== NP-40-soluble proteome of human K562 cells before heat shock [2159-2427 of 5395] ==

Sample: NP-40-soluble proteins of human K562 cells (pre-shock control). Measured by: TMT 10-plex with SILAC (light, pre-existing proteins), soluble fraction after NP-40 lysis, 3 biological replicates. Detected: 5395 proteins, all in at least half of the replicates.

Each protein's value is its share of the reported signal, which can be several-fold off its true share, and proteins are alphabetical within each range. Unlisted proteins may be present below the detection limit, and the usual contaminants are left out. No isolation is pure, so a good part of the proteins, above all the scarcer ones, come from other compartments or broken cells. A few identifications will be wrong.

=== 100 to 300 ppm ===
* ACOT13 – Acyl-coenzyme A thioesterase 13
* ADD3 – Gamma-adducin
* AKR1C1 – Aldo-keto reductase family 1 member C1
* AKT2 – RAC-beta serine/threonine-protein kinase
* ALDH2 – Aldehyde dehydrogenase, mitochondrial
* ANAPC2 – Anaphase-promoting complex subunit 2
* APOBR – Apolipoprotein B receptor
* ARHGAP6 – Rho GTPase-activating protein 6
* ATG7 – Ubiquitin-like modifier-activating enzyme ATG7
* BCL2L13 – Bcl-2-like protein 13
* BCS1L – Mitochondrial chaperone BCS1
* CCDC12 – Coiled-coil domain-containing protein 12
* CDYL – Chromodomain Y-like protein
* CELF1 – CUGBP Elav-like family member 1
* CHAF1A – Chromatin assembly factor 1 subunit A
* COPZ1 – Coatomer subunit zeta-1
* CPD – Carboxypeptidase D
* CRYZL1 – Quinone oxidoreductase-like protein 1
* CTSZ – Cathepsin Z
* CYB5R1 – NADH-cytochrome b5 reductase 1
* DCAF1 – DDB1- and CUL4-associated factor 1
* DCK – Deoxycytidine kinase
* DHRS11 – Dehydrogenase/reductase SDR family member 11
* DMD – Dystrophin
* DNAJC1 – DnaJ homolog subfamily C member 1
* DNAJC10 – DnaJ homolog subfamily C member 10
* EEFSEC – Selenocysteine-specific elongation factor
* EHBP1L1 – EH domain-binding protein 1-like protein 1
* ENDOG – Endonuclease G, mitochondrial
* FBLN1 – Fibulin-1
* FN1 – Fibronectin
* FN3K – Fructosamine-3-kinase
* GBA – Glucosylceramidase
* GDI1 – Rab GDP dissociation inhibitor alpha
* GLB1 – Beta-galactosidase
* GOPC – Golgi-associated PDZ and coiled-coil motif-containing protein
* GPX4 – Glutathione peroxidase
* GTF2E1 – General transcription factor IIE subunit 1
* H1-5 – Histone H1.5
* ICT1 – Peptidyl-tRNA hydrolase ICT1, mitochondrial
* INTS3 – Integrator complex subunit 3
* IRAK4 – Interleukin-1 receptor-associated kinase 4
* ISG15 – Ubiquitin-like protein ISG15
* KIF1B – Kinesin-like protein KIF1B
* LARP7 – La-related protein 7
* LAS1L – Ribosomal biogenesis protein LAS1L
* LIN28B – Protein lin-28 homolog B
* MED17 – Mediator of RNA polymerase II transcription subunit 17
* MFAP1 – Microfibrillar-associated protein 1
* MRPL45 – 39S ribosomal protein L45, mitochondrial
* MTCH1 – Mitochondrial carrier homolog 1
* MTCH2 – Mitochondrial carrier homolog 2
* MTPAP – Poly(A) RNA polymerase, mitochondrial
* MYO9B – Unconventional myosin-IXb
* NCAPD3 – Condensin-2 complex subunit D3
* NEDD8 – Ubiquitin-like protein NEDD8
* NT5DC2 – 5'-nucleotidase domain-containing protein 2
* OARD1 – ADP-ribose glycohydrolase OARD1
* ODR4 – Protein odr-4 homolog
* OTUD6B – OTU domain containing 6B, isoform CRA_b
* P3H1 – Prolyl 3-hydroxylase 1
* PITPNA – Phosphatidylinositol transfer protein alpha isoform
* PLCD1 – 1-phosphatidylinositol 4,5-bisphosphate phosphodiesterase delta-1
* PPIE – Peptidyl-prolyl cis-trans isomerase
* PPP1R9B – Neurabin-2
* PRKCI – Protein kinase C iota type
* PRMT3 – Protein arginine N-methyltransferase 3
* PTER – N-acetyltaurine hydrolase
* RAB24 – Ras-related protein Rab-24
* RAB31 – Ras-related protein Rab-31
* RAB6A – Ras-related protein Rab-6A
* RANBP3 – Ran-binding protein 3
* RIC8A – Chaperone Ric-8A
* RMDN3 – Regulator of microtubule dynamics protein 3
* RNF113A – E3 ubiquitin-protein ligase RNF113A
* RPS24 – 40S ribosomal protein S24
* RTFDC1 – Protein RTF2 homolog
* SDF4 – 45 kDa calcium-binding protein
* SEPT5 – HCG2002594, isoform CRA_c
* SIRT2 – NAD-dependent protein deacetylase sirtuin-2
* SLBP – Histone RNA hairpin-binding protein
* SLC39A7 – Zinc transporter SLC39A7
* SMAP1 – Stromal membrane-associated protein 1
* STOM – Stomatin
* STX12 – Syntaxin-12
* STX18 – Syntaxin-18
* STXBP5 – Syntaxin-binding protein 5
* TBK1 – Serine/threonine-protein kinase TBK1
* TERF2IP – Telomeric repeat-binding factor 2-interacting protein 1
* TIAL1 – Nucleolysin TIAR
* TJP2 – Tight junction protein 2
* TLE3 – Transducin-like enhancer protein 3
* TM9SF4 – Transmembrane 9 superfamily member
* TMX3 – Protein disulfide-isomerase TMX3
* TRAPPC3 – Trafficking protein particle complex subunit 3
* TTF2 – Transcription termination factor 2
* UBE2I – SUMO-conjugating enzyme
* UFC1 – Ubiquitin-fold modifier-conjugating enzyme 1
* URB1 – Nucleolar pre-ribosomal-associated protein 1
* XPC – DNA repair protein complementing XP-C cells
* ZC3H7B – Zinc finger CCCH domain-containing protein 7B

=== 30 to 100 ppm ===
* A0A0C4DFX4 – Snf2 related CREBBP activator protein
* ABL1 – Tyrosine-protein kinase ABL1
* ACAA2 – 3-ketoacyl-CoA thiolase, mitochondrial
* ADO – 2-aminoethanethiol dioxygenase
* AGPAT1 – 1-acyl-sn-glycerol-3-phosphate acyltransferase alpha
* ANAPC4 – Anaphase-promoting complex subunit 4
* ANKLE2 – Ankyrin repeat and LEM domain-containing protein 2
* ANXA3 – Annexin A3
* AP2A2 – AP-2 complex subunit alpha-2
* ARF5 – ADP-ribosylation factor 5
* ARHGAP35 – Rho GTPase-activating protein 35
* ARID4B – AT-rich interactive domain-containing protein 4B
* ARL15 – ADP-ribosylation factor-like protein 15
* ASMTL – Probable bifunctional dTTP/UTP pyrophosphatase/methyltransferase protein
* AURKA – Aurora kinase A
* AVL9 – Late secretory pathway protein AVL9 homolog
* BABAM1 – BRISC and BRCA1-A complex member 1
* BCR – Breakpoint cluster region protein
* BLTP3A – Bridge-like lipid transfer protein family member 3A
* BNIP1 – Vesicle transport protein SEC20
* CA8 – Carbonic anhydrase-related protein
* CBFB – Core-binding factor subunit beta
* CBR1 – Carbonyl reductase [NADPH] 1
* CCDC25 – Coiled-coil domain-containing protein 25
* CCDC86 – Coiled-coil domain-containing protein 86
* CD2BP2 – CD2 antigen cytoplasmic tail-binding protein 2
* CDC34 – Ubiquitin-conjugating enzyme E2 R1
* CDK9 – Cyclin-dependent kinase 9
* CHEK2 – Serine/threonine-protein kinase Chk2
* CHP1 – Calcineurin B homologous protein 1
* CLCN7 – H(+)/Cl(-) exchange transporter 7
* CMIP – C-Maf-inducing protein
* COA7 – Cytochrome c oxidase assembly factor 7
* COG4 – Conserved oligomeric Golgi complex subunit 4
* COLGALT2 – Procollagen galactosyltransferase 2
* COX5B – Cytochrome c oxidase subunit 5B, mitochondrial
* CRLF3 – Cytokine receptor-like factor 3
* CRTAP – Cartilage-associated protein
* CTSB – Cathepsin B
* CWC27 – Spliceosome-associated protein CWC27 homolog
* DBT – Lipoamide acyltransferase component of branched-chain alpha-keto acid dehydrogenase complex, mitochondrial
* DCPS – m7GpppX diphosphatase
* DDAH2 – Putative hydrolase DDAH2
* DENND4C – DENN domain-containing protein 4C
* DNAJC6 – Auxilin
* DPP7 – Dipeptidyl peptidase 2
* ECHDC1 – Ethylmalonyl-CoA decarboxylase
* ELOVL5 – Elongation of very long chain fatty acids protein
* ERAP1 – Endoplasmic reticulum aminopeptidase 1
* EXOC6 – Exocyst complex component 6
* FNTA – Protein farnesyltransferase/geranylgeranyltransferase type-1 subunit alpha
* GABPA – GA-binding protein alpha chain
* GCC1 – GRIP and coiled-coil domain-containing protein 1
* GFUS – GDP-L-fucose synthase
* GLS – Glutaminase kidney isoform, mitochondrial
* GNB1 – Guanine nucleotide-binding protein G(I)/G(S)/G(T) subunit beta-1
* GPATCH11 – G patch domain-containing protein 11
* GPD1L – Glycerol-3-phosphate dehydrogenase 1-like protein
* GTF2B – Transcription initiation factor IIB
* GTF3C5 – General transcription factor 3C polypeptide 5
* H2BC13 – Histone H2B type 1-L
* HACL1 – 2-hydroxyacyl-CoA lyase 1
* HCLS1 – Hematopoietic lineage cell-specific protein
* HDAC7 – Histone deacetylase
* HEATR3 – HEAT repeat-containing protein 3
* HEXIM1 – Protein HEXIM1
* HIBCH – 3-hydroxyisobutyryl-CoA hydrolase, mitochondrial
* HPF1 – Histone PARylation factor 1
* IKZF1 – DNA-binding protein Ikaros
* INTS11 – Integrator complex subunit 11
* IRF2BP2 – Interferon regulatory factor 2-binding protein 2
* KMT2D – Histone-lysine N-methyltransferase 2D
* LCMT1 – Leucine carboxyl methyltransferase 1
* LNPEP – Leucyl-cystinyl aminopeptidase
* LSM14B – Protein LSM14 homolog B
* MAGEC1 – Melanoma-associated antigen C1
* MAP3K7 – Mitogen-activated protein kinase kinase kinase 7
* MAPKAPK2 – MAP kinase-activated protein kinase 2
* MAVS – Mitochondrial antiviral-signaling protein
* ME1 – NADP-dependent malic enzyme
* MECP2 – Methyl-CpG-binding protein 2
* MED1 – Mediator of RNA polymerase II transcription subunit 1
* MIF – Macrophage migration inhibitory factor
* MKLN1 – Muskelin
* MORC2 – ATPase MORC2
* MRPL19 – Large ribosomal subunit protein bL19m
* MRPS15 – Small ribosomal subunit protein uS15m
* MYH14 – Myosin-14
* NARS2 – Asparaginyl-tRNA synthetase
* NCBP2 – Nuclear cap-binding protein subunit 2
* NCK1 – SH2/SH3 adapter protein NCK1
* NDC1 – Nucleoporin NDC1
* NDUFA4 – Cytochrome c oxidase subunit NDUFA4
* NELFE – Negative elongation factor E
* NIPSNAP2 – Protein NipSnap homolog 2
* NIT1 – Deaminated glutathione amidase
* NSRP1 – Coiled-coil domain containing 55, isoform CRA_a
* NT5C3A – Cytosolic 5'-nucleotidase 3A
* NUB1 – NEDD8 ultimate buster 1
* NUDT9 – ADP-ribose pyrophosphatase, mitochondrial
* NUP43 – Nucleoporin Nup43
* NUTF2 – Nuclear transport factor 2
* OGFR – Opioid growth factor receptor
* OSBPL3 – Oxysterol-binding protein-related protein 3
* PDIA5 – Protein disulfide-isomerase A5
* PDXDC1 – Pyridoxal-dependent decarboxylase domain-containing protein 1
* PFKFB2 – 6-phosphofructo-2-kinase/fructose-2,6-bisphosphatase 2
* PHAX – Phosphorylated adapter RNA export protein
* PHF14 – PHD finger protein 14
* PLEKHF2 – Pleckstrin homology domain-containing family F member 2
* POLE2 – DNA polymerase epsilon subunit 2
* POLR3D – DNA-directed RNA polymerase III subunit RPC4
* POM121 – Nuclear envelope pore membrane protein POM 121
* PPP1R18 – Phostensin
* PRKRIP1 – PRKR-interacting protein 1
* PRPF38B – Pre-mRNA-splicing factor 38B
* PSMD10 – 26S proteasome non-ATPase regulatory subunit 10
* PURA – Transcriptional activator protein Pur-alpha
* PUS1 – tRNA pseudouridine synthase
* PUS3 – tRNA pseudouridine(38/39) synthase
* PUS7L – Pseudouridylate synthase PUS7L
* RAB11FIP1 – Rab11 family-interacting protein 1
* RAP2B – Ras-related protein Rap-2b
* RARS2 – Probable arginine--tRNA ligase, mitochondrial
* RDH13 – Retinol dehydrogenase 13
* RHOT2 – Mitochondrial Rho GTPase 2
* RINT1 – RAD50-interacting protein 1
* RNPS1 – RNA-binding protein with serine-rich domain 1
* RPL22 – 60S ribosomal protein L22
* RPL32 – 60S ribosomal protein L32
* RSBN1L – Round spermatid basic protein 1-like protein
* SAR1B – Small COPII coat GTPase SAR1B
* SARS2 – Serine--tRNA ligase, mitochondrial
* SCO2 – Protein SCO2 homolog, mitochondrial
* SEC24A – Protein transport protein Sec24A
* SETD3 – Actin-histidine N-methyltransferase
* SETDB1 – Histone-lysine N-methyltransferase SETDB1
* SLC16A1 – Monocarboxylate transporter 1
* SLC1A4 – Neutral amino acid transporter A
* SLC38A5 – Sodium-coupled neutral amino acid transporter 5
* SMAP2 – Stromal membrane-associated protein 2
* SMARCE1 – SWI/SNF-related matrix-associated actin-dependent regulator of chromatin subfamily E member 1
* SMN1 – Survival motor neuron protein
* SMYD5 – Protein-lysine N-trimethyltransferase SMYD5
* SNCG – Gamma-synuclein
* SPN – Leukosialin
* SSR1 – Translocon-associated protein subunit alpha
* STAU1 – Double-stranded RNA-binding protein Staufen homolog 1
* STING1 – Stimulator of interferon genes protein
* STX4 – Syntaxin-4
* SULT1A1 – Sulfotransferase 1A1
* TAB1 – TGF-beta-activated kinase 1 and MAP3K7-binding protein 1
* TCEB1 – Transcription elongation factor B polypeptide 1
* TKFC – Triokinase/FMN cyclase
* TMEM209 – Transmembrane protein 209
* TNIK – TRAF2 and NCK-interacting protein kinase
* TP53BP2 – Apoptosis-stimulating of p53 protein 2
* TRAF3IP2 – E3 ubiquitin ligase TRAF3IP2
* TRPV2 – Transient receptor potential cation channel subfamily V member 2
* TTN – Titin
* UBA5 – Ubiquitin-like modifier-activating enzyme 5
* UBR3 – E3 ubiquitin-protein ligase UBR3
* VPS52 – Vacuolar protein sorting-associated protein 52 homolog
* VTA1 – Chromosome 6 open reading frame 55, isoform CRA_b
* WDR18 – WD repeat-containing protein 18
* ZBTB8OS – Protein archease
* ZC3H7A – Zinc finger CCCH domain-containing protein 7A
* ZFYVE16 – Zinc finger FYVE domain-containing protein 16